**MG O-18:0**

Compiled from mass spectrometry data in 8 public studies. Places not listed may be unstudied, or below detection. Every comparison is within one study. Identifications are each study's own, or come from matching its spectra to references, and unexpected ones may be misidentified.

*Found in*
- skeletal muscle (Mus musculus) — 2 studies
- cultured cells (Escherichia coli) — 1 study
- HEK293T cells (Homo sapiens) — 1 study
- epididymal adipose tissue (Mus musculus) — 1 study
- cerebral cortex (Mus musculus) — 1 study
- liver (Mus musculus) — 1 study
- heart ventricle (Mus musculus) — 1 study
- subcutaneous adipose tissue (Mus musculus) — 1 study
- blood serum (Mus musculus) — 1 study

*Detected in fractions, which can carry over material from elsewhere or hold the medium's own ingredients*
- egg, lipid extract (Apis mellifera) — 1 study
- frontal cortex, extracellular vesicles (Homo sapiens) — 1 study